TTN – Uncharacterized protein, Felis catus

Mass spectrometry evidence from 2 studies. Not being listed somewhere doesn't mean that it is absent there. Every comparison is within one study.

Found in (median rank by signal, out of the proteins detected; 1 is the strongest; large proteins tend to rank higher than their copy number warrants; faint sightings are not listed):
- heart — #3 of 530 (1 study)
- skeletal muscle — #68 of 2100 (1 study)
- connective tissue — #110 of 1800 (1 study)